== NTF2-related export protein 1 (Nxt1), Mus musculus ==

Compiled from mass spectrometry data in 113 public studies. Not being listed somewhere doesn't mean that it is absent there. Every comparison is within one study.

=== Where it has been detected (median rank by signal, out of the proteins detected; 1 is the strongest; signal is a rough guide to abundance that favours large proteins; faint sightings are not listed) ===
• mIMCD-3 cells  no. 1600 of 5100 (2 studies, 860 to 2400)
• Hepa 1-6 cells  no. 1900 of 6100 (2 studies, 710 to 3100)
• hematopoietic progenitor cells  no. 2000 of 6600 (1 study)
• retinal progenitor cells  no. 1800 of 4700 (1 study)
• anterior presomitic mesoderm  no. 2500 of 7500 (1 study)
• pancreatic cancer organoids  no. 2100 of 5100 (1 study)
• posterior presomitic mesoderm  no. 2500 of 7400 (1 study)
• round spermatids  no. 2400 of 6100 (2 studies, 2200 to 2600)
• thymus  no. 2700 of 7900 (2 studies, 2300 to 3100)
• small cell lung cancer cells  no. 2300 of 5700 (1 study)
• CD4+ T cells  no. 2500 of 6100 (5 studies, 1400 to 4000)
• CD8+ T cells  no. 2700 of 6800 (9 studies, middle half 1900 to 3800)
• somites  no. 2800 of 7500 (1 study)
• tenocytes  no. 2600 of 6200 (1 study)
• head  no. 2600 of 5800 (1 study)
• lung  no. 3200 of 8800 (2 studies, 2500 to 3900)
• T cells  no. 2800 of 6800 (2 studies, 2600 to 3000)
• preMegE bone marrow progenitors  no. 2200 of 4200 (1 study)
• preCFU-E bone marrow progenitors  no. 2300 of 4400 (1 study)
• muscle stem cells  no. 3000 of 6900 (1 study)
• J774A.1 cells  no. 2800 of 5900 (1 study)
• activated splenocytes  no. 2600 of 5000 (1 study)
• marginal zone B cells  no. 2600 of 4900 (1 study)
• splenic marginal zone B cells  no. 2600 of 4900 (1 study)
• embryo  no. 2900 of 5700 (1 study)
• neocortex  no. 2700 of 5100 (1 study)
• kidney medullary cells  no. 2500 of 4200 (1 study)
• thoracic aorta  no. 3400 of 7900 (1 study)
• spleen  no. 3500 of 8200 (4 studies, 2200 to 4600)
• spermatogonia  no. 3400 of 7300 (1 study)
• intestinal epithelial cells  no. 3400 of 7300 (1 study)
• spermatocytes  no. 3300 of 7000 (1 study)
• embryonic stem cells  no. 3000 of 5700 (13 studies, middle half 2400 to 3100)
• pancreatic cancer cells  no. 3400 of 7100 (1 study)
• Pfa1 cells  no. 2600 of 4100 (1 study)
• kidney  no. 3600 of 7900 (3 studies, 3100 to 4200)
• jejunum  no. 3500 of 7600 (2 studies, 3400 to 3700)
• stomach  no. 3700 of 8000 (2 studies, 3300 to 4100)
• pluripotent stem cells  no. 3500 of 7000 (1 study)
• spleen B cells  no. 3300 of 5900 (2 studies, 3200 to 3400)
• forearm bone  no. 3500 of 6400 (1 study)
• BV-2 cells  no. 3700 of 7100 (2 studies, 3500 to 3800)
• embryonic fibroblasts  no. 3800 of 7300 (8 studies, middle half 3600 to 4500)
• IMG microglial cells  no. 3900 of 7700 (2 studies, 3200 to 4600)
• RAW264.7 cells  no. 3700 of 6200 (1 study)
• NIH-3T3 cells  no. 3900 of 6800 (1 study)
• cytotoxic T cells  no. 3900 of 6700 (4 studies, 3600 to 4300)
• gastruloids  no. 3400 of 5000 (1 study)
• B cells  no. 3800 of 6000 (1 study)
• immortalized bone marrow-derived macrophages  no. 3900 of 6300 (1 study)
• AML12 cells  no. 3800 of 5800 (2 studies, 2700 to 4800)
• liver  no. 4100 of 6600 (4 studies, 3100 to 5000)
• LLC cells  no. 3700 of 5500 (1 study)
• spinal cord stem cell cultures  no. 4400 of 7700 (1 study)
• testis  no. 4700 of 8500 (4 studies, 3900 to 5500)
• spinal cord macrophages  no. 4700 of 8400 (1 study)
• pelvis  no. 4100 of 6100 (1 study)
• B16 cells  no. 3900 of 5600 (1 study)
• NSC-34 cells  no. 4200 of 6300 (1 study)
• fibroblasts  no. 4700 of 7900 (1 study)
• cortical neurons  no. 4400 of 6900 (1 study)
• CGR8 cells  no. 4100 of 6000 (1 study)
• C2C12 cells  no. 4600 of 7200 (1 study)
• activated B cells  no. 4800 of 7800 (2 studies, 4800 to 4900)
• neuroblastoma tumor  no. 5000 of 8200 (2 studies, 3800 to 6200)
• MutuDC cells  no. 4400 of 6400 (1 study)
• Th2 cells  no. 4800 of 7100 (1 study)
• blood progenitor cells  no. 5200 of 8300 (1 study)
• hepatoma cells  no. 5400 of 8600 (1 study)
• microglia  no. 5000 of 7400 (1 study)
• colon  no. 5800 of 9400 (2 studies, 5000 to 6600)
• pancreas  no. 5400 of 7900 (1 study)

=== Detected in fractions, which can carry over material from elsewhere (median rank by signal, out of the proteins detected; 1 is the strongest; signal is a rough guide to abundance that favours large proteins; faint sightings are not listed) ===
• C2C12 cells, nucleus  no. 1300 of 5800 (1 study)
• pluripotent stem cells, chromatin  no. 1500 of 5600 (1 study)

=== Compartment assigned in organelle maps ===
• nucleus, non-chromatin  E14TG2a cells

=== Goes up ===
• mouse embryonic stem cell-derived gastruloids | 72 h vs 0 h | 1.7x (n=3)
• mouse embryonic fibroblast (MEF) cells | osmotic stress (sucrose 450 mosm/L, 24 h) vs control medium, both mock transfected | quantified only in mock osmotic (n=5)
• mouse embryonic fibroblast (MEF) cells | osmotic stress (sucrose 450 mosm/L, 24 h) vs control medium, both Bpgm knockdown | 2.6x (n=5)
• sorted male germ cells from mouse testis | early pachytene vs zygotene spermatocytes | 1.8x (n=3)

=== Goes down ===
• brain of C57BL/6J mice | 4 weeks vs 1 week of age | 1.5x (n=9)
• EpCAM+ colonic epithelial cells sorted from distal colon of C57BL/6 mice | C. rodentium-attached vs non-attached cells, wild-type infection at 6 dpi | 1.5x (n=3)
• EpCAM+ colonic epithelial cells sorted from distal colon of C57BL/6 mice | C. rodentium-attached vs non-attached cells, CRM12 infection at 6 dpi | 1.5x (n=3)
• mouse oocytes and preimplantation embryos | late 1-cell embryo vs MII oocyte | quantified only in MII oocyte (n=3)

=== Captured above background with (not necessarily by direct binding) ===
• co-immunoprecipitations from mouse N2A cells expressing HA-tagged human SFPQ variants or empty vector | altSFPQ pull-down vs empty vector | 2.1x (n=4)

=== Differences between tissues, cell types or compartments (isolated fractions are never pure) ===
• mouse neural stem cells | nucleus vs whole cell input | 1.6x higher (n=4)